# Fam24a – Protein FAM24A, Mus musculus

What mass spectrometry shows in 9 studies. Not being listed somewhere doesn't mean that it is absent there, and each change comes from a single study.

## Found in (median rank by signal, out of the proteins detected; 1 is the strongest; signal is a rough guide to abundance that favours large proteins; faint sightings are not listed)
sperm	rank 1600 of 4600 (2 studies, 1200 to 2000)
round spermatids	rank 2600 of 6100 (2 studies, 1300 to 4000)
testis	rank 2400 of 5200 (3 studies, 1300 to 3500)

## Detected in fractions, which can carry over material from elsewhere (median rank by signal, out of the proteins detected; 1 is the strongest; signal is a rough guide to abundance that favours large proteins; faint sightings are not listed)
testis, extracellular vesicles	rank 120 of 500 (1 study)

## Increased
round spermatids vs late diplotene spermatocytes [sorted male germ cells from mouse testis]: quantified only in Round spermatids (n=3)

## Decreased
Mov10l1 conditional knockout vs littermate control [testes of adult mice]: quantified only in Control (n=5)
NHWD870 (4 mg/kg, 3 weeks) vs untreated [testis of six-week-old male C57 mice]: 1.6x (n=3)